Title: PI 18:0_20:1

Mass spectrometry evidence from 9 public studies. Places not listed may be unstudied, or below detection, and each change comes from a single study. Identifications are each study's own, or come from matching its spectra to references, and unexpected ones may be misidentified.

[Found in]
- medulla (Mus musculus) — 2 studies
- midbrain (Mus musculus) — 2 studies
- pons (Mus musculus) — 2 studies
- thalamus (Mus musculus) — 2 studies
- K562 cells (Homo sapiens) — 1 study
- blood plasma (Homo sapiens) — 1 study
- HCT116 spheroids (Homo sapiens) — 1 study
- HT-29 spheroids (Homo sapiens) — 1 study
- MIA PaCa-2 cells (Homo sapiens) — 1 study
- RCC4 cells (Homo sapiens) — 1 study
- ear skin (Mus musculus) — 1 study
- cerebral cortex (Mus musculus) — 1 study
- cerebellum (Mus musculus) — 1 study
- hippocampus (Mus musculus) — 1 study
- hypothalamus (Mus musculus) — 1 study
- olfactory bulb (Mus musculus) — 1 study
- basal ganglia (Mus musculus) — 1 study

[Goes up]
- 16 weeks vs 3 weeks old [cerebellum of male and female C57BL/6NCrl mice]: 12× (n=16)
- 16 weeks vs 3 weeks old [cerebral cortex of male and female C57BL/6NCrl mice]: 12× (n=16)

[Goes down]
- outer layer of 3D spheroid vs 2D monolayer [human HCT 116 colon carcinoma cells]: 1.6× (n=4)
- 1000 nM methotrexate (24 h) vs vehicle [human K562 cells]: 3.5× (n=10)